Protein content of healthy human skin tissue [1-220 of 1761]

Small skin biopsies from the torso or limbs of healthy donors were frozen, ground, and extracted for label-free proteomics. They were the normal reference in a study of mycosis fungoides, the most common cutaneous T-cell lymphoma, which also sampled eczema skin and early- and advanced-stage lesions.

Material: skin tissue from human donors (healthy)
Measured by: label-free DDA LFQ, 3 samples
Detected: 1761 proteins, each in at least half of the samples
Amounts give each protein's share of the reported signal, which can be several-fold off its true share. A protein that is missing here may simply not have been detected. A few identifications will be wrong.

rank	gene_name	protein	abundance (%)	detected_in
1	HBB	Hemoglobin subunit beta	11	3/3
2	HBA1	Hemoglobin subunit alpha	6.5	3/3
3	COL6A3	Collagen alpha-3(VI) chain	3.8	3/3
4	VIM/GFAP/KRT86/…	Vimentin	3.4	3/3
5	COL1A1/FCN2	Collagen alpha-1(I) chain	3.1	3/3
6	ACTG1	Actin, cytoplasmic 2	2.3	3/3
7	LUM	Lumican	2	3/3
8	COL1A2	Collagen alpha-2(I) chain	1.9	3/3
9	DCN	Decorin	1.8	3/3
10	IGHG1	Immunoglobulin gamma-1 heavy chain	1.6	3/3
11	AHNAK/NRIP1	Neuroblast differentiation-associated protein AHNAK	1.6	3/3
12	COL6A1	Collagen alpha-1(VI) chain	1.3	3/3
13	KRT2	Keratin, type II cytoskeletal 2 epidermal	1.2	3/3
14	ANXA2/ANXA2P2	Annexin A2	1.2	3/3
15	TF	Serotransferrin	1.2	3/3
16	LMNA/SPATA1	Prelamin-A/C	1.1	3/3
17	H4C1	Histone H4	0.95	3/3
18	DSP	Desmoplakin	0.89	3/3
19	COL6A2	Collagen alpha-2(VI) chain	0.89	3/3
20	APOA1	Apolipoprotein A-I	0.81	3/3
21	FASN	Fatty acid synthase	0.79	3/3
22	OGN	Mimecan	0.77	3/3
23	GAPDH/GAPDHS	Glyceraldehyde-3-phosphate dehydrogenase	0.72	3/3
24	MYH9/ACIN1	Myosin-9	0.63	3/3
25	FLNA	Filamin-A	0.62	3/3
26	IGKV1-5	Immunoglobulin kappa light chain	0.61	3/3
27	PLEC	Plectin	0.58	3/3
28	H2BC21/H2BC11/H2BC3/…	Histone H2B type 2-E	0.56	3/3
29	A2M/PZP	Alpha-2-macroglobulin	0.55	3/3
30	SERPINA1/SERPINA2	Alpha-1-antitrypsin	0.54	3/3
31	C3/METTL18	Complement C3	0.54	3/3
32	HBD/HBE1	Hemoglobin subunit delta	0.53	3/3
33	PRELP	Prolargin	0.52	3/3
34	FGG	Fibrinogen gamma chain	0.5	3/3
35	ENO1	Alpha-enolase	0.48	3/3
36	FGA	Fibrinogen alpha chain	0.47	3/3
37	CA1	Carbonic anhydrase 1	0.45	3/3
38	FGB	Fibrinogen beta chain	0.45	3/3
39	YWHAZ	14-3-3 protein zeta/delta	0.43	3/3
40	BGN	Biglycan	0.39	3/3
41	IGLL5/IGLC1/IGLV2-8/…	Immunoglobulin lambda-1 light chain	0.37	3/3
42	LGALS7	Galectin-7	0.37	3/3
43	MYH11	Myosin-11	0.33	3/3
44	TUBA1B/TUBA4B	Tubulin alpha-1B chain	0.33	3/3
45	HSPB1	Heat shock protein beta-1	0.31	3/3
46	SPTAN1	Spectrin alpha chain, non-erythrocytic 1	0.3	3/3
47	HSPA1B/HSPA1A	Heat shock 70 kDa protein 1B	0.29	3/3
48	COL14A1	Collagen alpha-1(XIV) chain	0.28	3/3
49	TUBB4B	Tubulin beta-4B chain	0.28	3/3
50	HP	Haptoglobin	0.28	3/3
51	ACTN4	Alpha-actinin-4	0.28	3/3
52	EEF1A1/EEF1A1P5	Elongation factor 1-alpha 1	0.28	3/3
53	RPS27A/UBA52/UBB/…	Ubiquitin-ribosomal protein eS31 fusion protein	0.28	3/3
54	ANXA1	Annexin A1	0.27	3/3
55	PKM/PKLR	Pyruvate kinase PKM	0.27	3/3
56	HSPA8	Heat shock cognate 71 kDa protein	0.27	3/3
57	PPIA/PPIAL4A/PPIAL4G/…	Peptidyl-prolyl cis-trans isomerase A	0.26	3/3
58	ATP5F1B	ATP synthase F(1) complex subunit beta, mitochondrial	0.26	3/3
59	TNXB/TNXA/TIFA	Tenascin-X	0.26	3/3
60	JUP	Junction plakoglobin	0.26	3/3
61	APOB	Apolipoprotein B-100	0.24	3/3
62	PGK1/PGK2	Phosphoglycerate kinase 1	0.24	3/3
63	TLN1	Talin-1	0.23	3/3
64	SFN	14-3-3 protein sigma	0.23	3/3
65	HSP90AB1/HSP90AB3P	Heat shock protein HSP 90-beta	0.23	3/3
66	PRDX1	Peroxiredoxin-1	0.22	3/3
67	LDHA/LDHAL6A	L-lactate dehydrogenase A chain	0.22	3/3
68	ALDOA/ALDOB	Fructose-bisphosphate aldolase A	0.21	3/3
69	PRDX2	Peroxiredoxin-2	0.21	3/3
70	TPI1	Triosephosphate isomerase	0.2	3/3
71	IGHA1	Immunoglobulin heavy constant alpha 1	0.2	3/3
72	H2AC14/H2AC12/H2AJ/…	Histone H2A type 1-J	0.19	3/3
73	IQGAP1/IQGAP3	Ras GTPase-activating-like protein IQGAP1	0.19	3/3
74	SLC4A1	Band 3 anion transport protein	0.19	3/3
75	VCL	Vinculin	0.18	3/3
76	TPSAB1/TPSB2/TPSD1	Tryptase alpha/beta-1	0.18	3/3
77	SPTBN1	Spectrin beta chain, non-erythrocytic 1	0.18	3/3
78	LGALS1	Galectin-1	0.18	3/3
79	CALM3/CALM2/CALM1	Calmodulin-3	0.18	3/3
80	SBSN	Suprabasin	0.18	2/3
81	ATP5F1A	ATP synthase F(1) complex subunit alpha, mitochondrial	0.18	3/3
82	APOA2	Apolipoprotein A-II	0.17	3/3
83	ANXA5	Annexin A5	0.17	3/3
84	MYH2	Myosin-2	0.17	3/3
85	FN1	Fibronectin	0.17	3/3
86	YWHAE	14-3-3 protein epsilon	0.16	3/3
87	PKP1	Plakophilin-1	0.16	3/3
88	DSG1	Desmoglein-1	0.16	2/3
89	IGHG4	Immunoglobulin heavy constant gamma 4	0.16	3/3
90	TPM4	Tropomyosin alpha-4 chain	0.16	3/3
91	CALML5	Calmodulin-like protein 5	0.15	3/3
92	IGKC	Immunoglobulin kappa constant	0.15	3/3
93	H3C15	Histone H3.2	0.15	3/3
94	IGHG2	Immunoglobulin heavy constant gamma 2	0.15	3/3
95	PFN1	Profilin-1	0.14	3/3
96	HPX	Hemopexin	0.14	3/3
97	PEBP1	Phosphatidylethanolamine-binding protein 1	0.14	3/3
98	HSPG2	Basement membrane-specific heparan sulfate proteoglycan core protein	0.14	3/3
99	GSTP1	Glutathione S-transferase P	0.14	3/3
100	CLTC/CLTCL1	Clathrin heavy chain 1	0.13	3/3
101	H1-2	Histone H1.2	0.13	3/3
102	MDH2	Malate dehydrogenase, mitochondrial	0.13	3/3
103	COL12A1	Collagen alpha-1(XII) chain	0.13	3/3
104	SPTA1	Spectrin alpha chain, erythrocytic 1	0.12	3/3
105	ANXA6	Annexin A6	0.12	3/3
106	FLNB	Filamin-B	0.12	3/3
107	EEF2	Elongation factor 2	0.12	3/3
108	HSPA5	Endoplasmic reticulum chaperone BiP	0.12	3/3
109	TGFBI	Transforming growth factor-beta-induced protein ig-h3	0.12	3/3
110	ORM1	Alpha-1-acid glycoprotein 1	0.12	3/3
111	TKT	Transketolase	0.12	3/3
112	CAVIN1	Caveolae-associated protein 1	0.12	3/3
113	HNRNPA2B1	Heterogeneous nuclear ribonucleoproteins A2/B1	0.11	3/3
114	TUBB/TUBB8B	Tubulin beta chain	0.11	3/3
115	VCP	Transitional endoplasmic reticulum ATPase	0.11	3/3
116	CAT	Catalase	0.11	3/3
117	P4HB	Protein disulfide-isomerase	0.11	3/3
118	COL6A6	Collagen alpha-6(VI) chain	0.11	3/3
119	DPYSL2	Dihydropyrimidinase-related protein 2	0.11	3/3
120	MSN	Moesin	0.11	3/3
121	SOD3	Extracellular superoxide dismutase [Cu-Zn]	0.1	3/3
122	PRDX6	Peroxiredoxin-6	0.1	3/3
123	ACTN1	Alpha-actinin-1	0.1	3/3
124	LCP1	Plastin-2	0.1	3/3
125	C4B	Complement C4-B	0.1	3/3
126	CTSD	Cathepsin D	0.1	3/3
127	ACSL1/ACSL6	Long-chain-fatty-acid--CoA ligase 1	0.1	3/3
128	TAGLN	Transgelin	0.1	3/3
129	TAGLN2	Transgelin-2	0.1	3/3
130	CPA3	Mast cell carboxypeptidase A	0.1	3/3
131	S100A10	Protein S100-A10	0.098	3/3
132	EPPK1	Epiplakin	0.098	3/3
133	SERPINB5	Serpin B5	0.096	3/3
134	CFL1	Cofilin-1	0.096	3/3
135	ATP1A1/ATP1A2/ATP1A3/…	Sodium/potassium-transporting ATPase subunit alpha-1	0.096	3/3
136	RPL23	Large ribosomal subunit protein uL14	0.094	3/3
137	F13A1	Coagulation factor XIII A chain	0.094	3/3
138	ASPN	Asporin	0.092	3/3
139	TTR	Transthyretin	0.092	3/3
140	CAP1/CAP2	Adenylyl cyclase-associated protein 1	0.091	3/3
141	DYNC1H1	Cytoplasmic dynein 1 heavy chain 1	0.091	3/3
142	PPL/CEP131	Periplakin	0.091	3/3
143	CMA1	Chymase	0.091	3/3
144	UBA1	Ubiquitin-like modifier-activating enzyme 1	0.088	3/3
145	PDIA3	Protein disulfide-isomerase A3	0.088	3/3
146	HNRNPK	Heterogeneous nuclear ribonucleoprotein K	0.087	3/3
147	PGAM1/PGAM4	Phosphoglycerate mutase 1	0.086	3/3
148	CTSG	Cathepsin G	0.085	3/3
149	H2BC4/H2BC12L/H2BC12/…	Histone H2B type 1-C/E/F/G/I	0.084	3/3
150	GDI2	Rab GDP dissociation inhibitor beta	0.084	3/3
151	AHSG	Alpha-2-HS-glycoprotein	0.084	3/3
152	DCD	Dermcidin	0.083	3/3
153	COL3A1	Collagen alpha-1(III) chain	0.083	3/3
154	S100A6	Protein S100-A6	0.082	3/3
155	S100A9	Protein S100-A9	0.082	3/3
156	PYGB	Glycogen phosphorylase, brain form	0.082	3/3
157	SOD1	Superoxide dismutase [Cu-Zn]	0.082	3/3
158	MDH1	Malate dehydrogenase, cytoplasmic	0.082	3/3
159	SPTB	Spectrin beta chain, erythrocytic	0.081	3/3
160	AHNAK2	Protein AHNAK2	0.081	3/3
161	MYL6/MYL6B	Myosin light polypeptide 6	0.079	3/3
162	TXN	Thioredoxin	0.078	3/3
163	RNH1	Ribonuclease inhibitor	0.078	3/3
164	HSP90AA1/HSP90AA2P/HSP90AA5P/…	Heat shock protein HSP 90-alpha	0.077	3/3
165	BLVRB	Flavin reductase (NADPH)	0.077	3/3
166	DBI	Acyl-CoA-binding protein	0.076	3/3
167	CP	Ceruloplasmin	0.076	3/3
168	PLIN4	Perilipin-4	0.076	3/3
169	HMGCS1/HMGCS2	Hydroxymethylglutaryl-CoA synthase, cytoplasmic	0.075	2/3
170	FBN1/FBN2	Fibrillin-1	0.075	3/3
171	HADHA	Trifunctional enzyme subunit alpha, mitochondrial	0.074	3/3
172	CFH	Complement factor H	0.073	3/3
173	HNRNPU	Heterogeneous nuclear ribonucleoprotein U	0.072	3/3
174	XRCC6	X-ray repair cross-complementing protein 6	0.072	3/3
175	SERPINC1	Antithrombin-III	0.071	3/3
176	IGHM	Immunoglobulin heavy constant mu	0.071	3/3
177	ALDH2/ALDH1A2	Aldehyde dehydrogenase, mitochondrial	0.071	3/3
178	CA2	Carbonic anhydrase 2	0.07	3/3
179	MYL9	Myosin regulatory light polypeptide 9	0.07	3/3
180	ANK1	Ankyrin-1	0.07	3/3
181	CALML3	Calmodulin-like protein 3	0.07	2/3
182	DES	Desmin	0.069	3/3
183	TPM3	Tropomyosin alpha-3 chain	0.068	3/3
184	HSPD1	60 kDa heat shock protein, mitochondrial	0.068	3/3
185	CAV1/CAV3	Caveolin-1	0.068	3/3
186	APOA4	Apolipoprotein A-IV	0.067	3/3
187	WDR1	WD repeat-containing protein 1	0.067	3/3
188	FABP5/FABP5P3	Fatty acid-binding protein 5	0.067	3/3
189	YWHAB	14-3-3 protein beta/alpha	0.067	3/3
190	HMGB1/HMGB1P1	High mobility group protein B1	0.066	3/3
191	EHD2	EH domain-containing protein 2	0.064	3/3
192	IGLC3/IGLC2/IGLC6	Immunoglobulin lambda constant 3	0.064	3/3
193	GPI/SIX5	Glucose-6-phosphate isomerase	0.064	3/3
194	CSRP1	Cysteine and glycine-rich protein 1	0.064	3/3
195	RPLP2	Large ribosomal subunit protein P2	0.064	3/3
196	DSC3	Desmocollin-3	0.063	2/3
197	APOH	Beta-2-glycoprotein 1	0.063	3/3
198	SLC25A5/SLC25A31	ADP/ATP translocase 2	0.063	3/3
199	CALR	Calreticulin	0.063	3/3
200	ITIH2	Inter-alpha-trypsin inhibitor heavy chain H2	0.063	3/3
201	S100A4	Protein S100-A4	0.062	3/3
202	RPS3	Small ribosomal subunit protein uS3	0.061	3/3
203	ITIH1	Inter-alpha-trypsin inhibitor heavy chain H1	0.061	3/3
204	CLIC1	Chloride intracellular channel protein 1	0.06	3/3
205	LGALS3	Galectin-3	0.06	3/3
206	HSP90B1/HSP90B2P	Endoplasmin	0.06	3/3
207	ALDH9A1	4-trimethylaminobutyraldehyde dehydrogenase	0.06	3/3
208	CSTA	Cystatin-A	0.06	3/3
209	PLG/PLGLA/PLGLB1	Plasminogen	0.06	3/3
210	DSC1	Desmocollin-1	0.059	2/3
211	DPT	Dermatopontin	0.058	3/3
212	HSPA9	Stress-70 protein, mitochondrial	0.058	3/3
213	APOE	Apolipoprotein E	0.058	3/3
214	EVPL/EVPLL	Envoplakin	0.058	3/3
215	SERPINA3	Alpha-1-antichymotrypsin	0.058	3/3
216	KNG1	Kininogen-1	0.057	3/3
217	IDH1	Isocitrate dehydrogenase [NADP] cytoplasmic	0.057	3/3
218	NIT2	Omega-amidase NIT2	0.057	2/3
219	HNRNPM	Heterogeneous nuclear ribonucleoprotein M	0.055	3/3
220	TRIM29	Tripartite motif-containing protein 29	0.055	3/3

Much of the list is dermal extracellular matrix: collagens I, VI and XIV, and the small leucine-rich proteoglycans lumican, decorin, mimecan, prolargin and biglycan. The haemoglobins, which top the list, together with transferrin, fibrinogens, immunoglobulins and complement C3, reflect blood held in the tissue. Smooth-muscle myosin, probably from vessel walls or hair-erector muscles, also appears. Values are each protein's share of the sample's total intensity, not absolute amounts.